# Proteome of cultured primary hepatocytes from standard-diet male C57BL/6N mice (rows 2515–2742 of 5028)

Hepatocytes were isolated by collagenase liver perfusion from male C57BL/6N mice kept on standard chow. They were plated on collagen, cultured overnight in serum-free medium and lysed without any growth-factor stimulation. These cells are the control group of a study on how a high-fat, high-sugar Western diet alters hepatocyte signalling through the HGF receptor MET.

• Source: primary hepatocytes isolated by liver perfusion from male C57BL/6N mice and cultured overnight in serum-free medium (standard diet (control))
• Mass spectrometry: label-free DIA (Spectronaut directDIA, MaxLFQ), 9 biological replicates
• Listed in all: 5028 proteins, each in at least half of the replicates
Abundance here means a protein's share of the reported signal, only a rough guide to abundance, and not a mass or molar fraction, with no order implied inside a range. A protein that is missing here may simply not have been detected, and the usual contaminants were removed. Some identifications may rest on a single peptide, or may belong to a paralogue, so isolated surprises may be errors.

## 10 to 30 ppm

| gene | protein name |
| --- | --- |
| Abcb8 | Mitochondrial potassium channel ATP-binding subunit |
| Abhd16a | Phosphatidylserine lipase ABHD16A |
| Abhd2 | Monoacylglycerol lipase ABHD2 |
| Acmsd | 2-amino-3-carboxymuconate-6-semialdehyde decarboxylase |
| Acox3 | Peroxisomal acyl-coenzyme A oxidase 3 |
| Adprs | ADP-ribosylhydrolase ARH3 |
| Agfg1 | Arf-GAP domain and FG repeat-containing protein 1 |
| Agt | Angiotensinogen |
| Akap1 | A-kinase anchor protein 1, mitochondrial |
| Aldoc | Fructose-bisphosphate aldolase C |
| Alg2 | Alpha-1,3/1,6-mannosyltransferase ALG2 |
| Apom | Apolipoprotein M |
| Arfgef2 | Brefeldin A-inhibited guanine nucleotide-exchange protein 2 |
| Arl6ip1 | ADP-ribosylation factor-like protein 6-interacting protein 1 |
| Aspscr1 | Tether containing UBX domain for GLUT4 |
| Asrgl1 | Isoaspartyl peptidase/L-asparaginase |
| Babam2 | BRISC and BRCA1-A complex member 2 |
| Bcs1l | Mitochondrial chaperone BCS1 |
| Bdh2 | Dehydrogenase/reductase SDR family member 6 |
| Bnip1 | Vesicle transport protein SEC20 |
| Bola2 | BolA-like protein 2 |
| Brox | BRO1 domain-containing protein BROX |
| Bzw2 | eIF5-mimic protein 1 |
| C2cd2 | C2 domain-containing protein 2 |
| C2cd4a | C2 calcium-dependent domain containing 4A |
| C6 | Complement component C6 |
| Ca14 | Carbonic anhydrase 14 |
| Casp7 | Caspase-7 |
| Cbx3 | Chromobox protein homolog 3 |
| Cdc42bpb | Serine/threonine-protein kinase MRCK beta |
| Cfhr4 | Complement factor H-related 4 |
| Cgn | Cingulin |
| Chka | Choline kinase alpha |
| Chmp1a | Charged multivesicular body protein 1a |
| Chp1 | Calcineurin B homologous protein 1 |
| Ciapin1 | Anamorsin |
| Clip1 | CAP-Gly domain-containing linker protein 1 |
| Cmpk2 | UMP-CMP kinase 2, mitochondrial |
| Cnot1 | CCR4-NOT transcription complex subunit 1 |
| Cnot2 | CCR4-NOT transcription complex subunit 2 |
| Cog3 | Conserved oligomeric Golgi complex subunit 3 |
| Commd10 | COMM domain-containing protein 10 |
| Cotl1 | Coactosin-like protein |
| Cpb2 | Carboxypeptidase B2 |
| Crybb3 | Beta-crystallin B3 |
| Csrp3 | Cysteine and glycine-rich protein 3 |
| Ctbp1 | C-terminal-binding protein 1 |
| Cutc | Copper homeostasis protein cutC homolog |
| Cyp2c68 | Cytochrome P450, family 2, subfamily c, polypeptide 68 |
| Cyp8b1 | 7-alpha-hydroxycholest-4-en-3-one 12-alpha-hydroxylase |
| Ddx42 | ATP-dependent RNA helicase DDX42 |
| Dennd10 | DENN domain-containing protein 10 |
| Diaph1 | Protein diaphanous homolog 1 |
| Dnajc1 | DnaJ homolog subfamily C member 1 |
| Dnajc8 | DnaJ homolog subfamily C member 8 |
| Dpp9 | Dipeptidyl peptidase 9 |
| Dpy19l1 | Protein C-mannosyl-transferase DPY19L1 |
| Dtnb | Dystrobrevin beta |
| Dync1li2 | Cytoplasmic dynein 1 light intermediate chain 2 |
| Ears2 | Nondiscriminating glutamyl-tRNA synthetase EARS2, mitochondrial |
| Ehd4 | EH domain-containing protein 4 |
| Eif2ak2 | Interferon-induced, double-stranded RNA-activated protein kinase |
| Elp2 | Elongator complex protein 2 |
| Elp3 | Elongator complex protein 3 |
| Eml4 | Echinoderm microtubule-associated protein-like 4 |
| Esyt2 | Extended synaptotagmin-2 |
| Exosc4 | Exosome complex component RRP41 |
| Ezr | Ezrin |
| Fads1 | Acyl-CoA (8-3)-desaturase |
| Fam114a2 | Protein FAM114A2 |
| Fetub | Fetuin-B |
| Fndc3a | Fibronectin type-III domain-containing protein 3A |
| Fubp3 | Far upstream element (FUSE) binding protein 3 |
| Gosr2 | Golgi SNAP receptor complex member 2 |
| Grsf1 | G-rich sequence factor 1 |
| Gtf2f1 | General transcription factor IIF subunit 1 |
| Gtpbp1 | GTP-binding protein 1 |
| Hcfc1 | Host cell factor 1 |
| Hmgcs1 | Hydroxymethylglutaryl-CoA synthase, cytoplasmic |
| Hnrnpc | Heterogeneous nuclear ribonucleoproteins C1/C2 |
| Hnrnpll | Heterogeneous nuclear ribonucleoprotein L-like |
| Hnrnpul1 | Heterogeneous nuclear ribonucleoprotein U-like protein 1 |
| Ifit1 | Antiviral innate immune response effector IFIT1 |
| Il1r1 | Interleukin-1 receptor type 1 |
| Ilf2 | Interleukin enhancer-binding factor 2 |
| Immp2l | Mitochondrial inner membrane protease subunit 2 |
| Itgav | Integrin alpha-V |
| Itih2 | Inter-alpha-trypsin inhibitor heavy chain H2 |
| Lclat1 | Lysocardiolipin acyltransferase 1 |
| Lgals8 | Galectin-8 |
| Lrrc8d | Volume-regulated anion channel subunit LRRC8D |
| Luc7l | Putative RNA-binding protein Luc7-like 1 |
| Mapk9 | Mitogen-activated protein kinase 9 |
| Mbl1 | Mannose-binding protein A |
| Mcm3 | DNA replication licensing factor MCM3 |
| Mesd | LRP chaperone MESD |
| Mob4 | MOB-like protein phocein |
| Mospd2 | Motile sperm domain-containing protein 2 |
| Mpv17 | Mitochondrial inner membrane protein Mpv17 |
| Mrpl48 | Large ribosomal subunit protein mL48 |
| Mrps14 | Small ribosomal subunit protein uS14m |
| Msi2 | RNA-binding protein Musashi homolog 2 |
| Msn | Moesin |
| Mtatp6 | ATP synthase F(0) complex subunit a |
| Mtfr1l | Mitochondrial fission regulator 1-like |
| Mthfd1l | Monofunctional C1-tetrahydrofolate synthase, mitochondrial |
| Mthfd2 | Bifunctional methylenetetrahydrofolate dehydrogenase/cyclohydrolase, mitochondrial |
| Mtpn | Myotrophin |
| Mup5 | Major urinary protein 5 |
| Mvb12a | Multivesicular body subunit 12A |
| Myo6 | Unconventional myosin-VI |
| Nadsyn1 | Glutamine-dependent NAD(+) synthetase |
| Ndufaf1 | Complex I intermediate-associated protein 30, mitochondrial |
| Ndufaf7 | Protein arginine methyltransferase NDUFAF7, mitochondrial |
| Nemf | Ribosome quality control complex subunit NEMF |
| Nop16 | Nucleolar protein 16 |
| Nrbp1 | Nuclear receptor-binding protein |
| Nucks1 | Nuclear ubiquitous casein and cyclin-dependent kinase substrate 1 |
| Nudcd1 | NudC domain-containing protein 1 |
| Nufip2 | FMR1-interacting protein NUFIP2 |
| Nup50 | Nuclear pore complex protein Nup50 |
| Nup54 | Nuclear pore complex protein Nup54 |
| P2rx4 | Purinergic receptor P2X, ligand-gated ion channel 4 |
| Parp1 | Poly [ADP-ribose] polymerase |
| Parp12 | Protein mono-ADP-ribosyltransferase PARP12 |
| Parp14 | Protein mono-ADP-ribosyltransferase PARP14 |
| Pcmt1 | Protein-L-isoaspartate(D-aspartate) O-methyltransferase |
| Pcna | Proliferating cell nuclear antigen |
| Pdcl3 | Phosducin-like protein 3 |
| Pdk2 | [Pyruvate dehydrogenase (acetyl-transferring)] kinase isozyme 2, mitochondrial |
| Pex26 | Peroxisome assembly protein 26 |
| Pex3 | Peroxisomal biogenesis factor 3 |
| Pex5 | Peroxisomal targeting signal 1 receptor |
| Pigs | GPI-anchor transamidase component PIGS |
| Pin1 | Peptidyl-prolyl cis-trans isomerase NIMA-interacting 1 |
| Pla2g15 | Lysosomal phospholipase A and acyltransferase |
| Ppip5k2 | Inositol hexakisphosphate and diphosphoinositol-pentakisphosphate kinase 2 |
| Ppp2r5a | Serine/threonine-protein phosphatase 2A 56 kDa regulatory subunit alpha isoform |
| Ppp2r5d | Serine/threonine-protein phosphatase 2A 56 kDa regulatory subunit |
| Ppp4c | Serine/threonine-protein phosphatase 4 catalytic subunit |
| Prkab1 | 5'-AMP-activated protein kinase subunit beta-1 |
| Proc | Vitamin K-dependent protein C |
| Prps2 | Ribose-phosphate pyrophosphokinase 2 |
| Prrc2c | Protein PRRC2C |
| Psip1 | PC4 and SFRS1-interacting protein |
| Ptbp3 | Polypyrimidine tract-binding protein 3 |
| Ptprk | Receptor-type tyrosine-protein phosphatase kappa |
| Q8VE95 | UPF0598 protein C8orf82 homolog |
| Rab4a | Ras-related protein Rab-4A |
| Rap1b | Ras-related protein Rap-1b |
| Rap1gds1 | Rap1 GTPase-GDP dissociation stimulator 1 |
| Rbbp4 | Histone-binding protein RBBP4 |
| Rbks | Ribokinase |
| Rbm14 | RNA-binding protein 14 |
| Rbms3/Rbms1 | RNA-binding motif, single-stranded-interacting protein 3 |
| Rbmxl1 | RNA binding motif protein, X-linked-like-1 |
| Rhot2 | Mitochondrial Rho GTPase 2 |
| Riok3 | Serine/threonine-protein kinase RIO3 |
| Romo1 | Reactive oxygen species modulator 1 |
| Rpp25l | Ribonuclease P protein subunit p25-like protein |
| Rps6ka1 | Ribosomal protein S6 kinase alpha-1 |
| S100a13 | Protein S100-A13 |
| Scamp4 | Secretory carrier-associated membrane protein 4 |
| Scd1 | Acyl-CoA desaturase 1 |
| Sdr39u1 | Epimerase family protein SDR39U1 |
| Serhl | Serine hydrolase-like protein |
| Sgk2 | Serine/threonine-protein kinase Sgk2 |
| Sil1 | Nucleotide exchange factor SIL1 |
| Slc12a4 | Solute carrier family 12 member 4 |
| Slc25a17 | Peroxisomal membrane protein PMP34 |
| Slc29a1 | Equilibrative nucleoside transporter 1 |
| Slc33a1 | Acetyl-coenzyme A transporter 1 |
| Slc35d1 | Nucleotide sugar transporter SLC35D1 |
| Slc38a4 | Sodium-coupled neutral amino acid transporter 4 |
| Slc4a1 | Band 3 anion transport protein |
| Smyd5 | Protein-lysine N-trimethyltransferase SMYD5 |
| Sorbs1 | Sorbin and SH3 domain containing 1 |
| Spag9 | C-Jun-amino-terminal kinase-interacting protein 4 |
| Spg7 | Mitochondrial inner membrane m-AAA protease component paraplegin |
| Srr | Serine racemase |
| Srsf11 | Serine and arginine-rich splicing factor 11 |
| Stam | Signal transducing adapter molecule 1 |
| Stat2 | Signal transducer and activator of transcription |
| Stat5a | Signal transducer and activator of transcription 5A |
| Stk24 | Serine/threonine-protein kinase 24 |
| Stom | Stomatin |
| Supv3l1 | ATP-dependent RNA helicase SUPV3L1, mitochondrial |
| Tars2 | Threonine--tRNA ligase, mitochondrial |
| Tbc1d17 | TBC1 domain family member 17 |
| Tcerg1 | Transcription elongation regulator 1 |
| Thumpd1 | THUMP domain-containing protein 1 |
| Tial1 | Nucleolysin TIAR |
| Timm17a | Mitochondrial import inner membrane translocase subunit Tim17-A |
| Tjp1 | Tight junction protein 1 |
| Tma7 | Translation machinery-associated protein 7 |
| Tmem38b | Trimeric intracellular cation channel type B |
| Tmx3 | Protein disulfide-isomerase TMX3 |
| Tomm20 | Mitochondrial import receptor subunit TOM20 homolog |
| Tor1aip1 | Torsin-1A-interacting protein 1 |
| Tor1b | Torsin-1B |
| Tp53rkb | EKC/KEOPS complex subunit Tp53rkb |
| Tra2a | Transformer-2 protein homolog alpha |
| Tradd | Tumor necrosis factor receptor type 1-associated DEATH domain protein |
| Trappc4 | Trafficking protein particle complex subunit 4 |
| Ttr | Transthyretin |
| Tubal3 | Tubulin alpha chain-like 3 |
| Tut7 | Terminal uridylyltransferase 7 |
| Tymp | Thymidine phosphorylase |
| Tyw1 | S-adenosyl-L-methionine-dependent tRNA 4-demethylwyosine synthase TYW1 |
| Ubap2 | Ubiquitin-associated protein 2 |
| Ube2a | Ubiquitin-conjugating enzyme E2 A |
| Use1 | Vesicle transport protein USE1 |
| Vamp7 | Vesicle-associated membrane protein 7 |
| Vasp | Vasodilator-stimulated phosphoprotein |
| Vps35l | VPS35 endosomal protein-sorting factor-like |
| Vta1 | Vacuolar protein sorting-associated protein VTA1 homolog |
| Washc1 | WASH complex subunit 1 |
| Wasl | Actin nucleation-promoting factor WASL |
| Wdfy1 | WD repeat and FYVE domain-containing protein 1 |
| Wdr11 | WD repeat-containing protein 11 |
| Wdr77 | Methylosome protein WDR77 |
| Xpo7 | Exportin-7 |
| Xrcc6 | X-ray repair cross-complementing protein 6 |
| Yap1 | Transcriptional coactivator YAP1 |
| Yipf3 | Protein YIPF3 |
| Ythdf2 | YTH domain-containing family protein 2 |
| Ythdf3 | YTH domain-containing family protein 3 |
| Znf622 | Cytoplasmic 60S subunit biogenesis factor ZNF622 |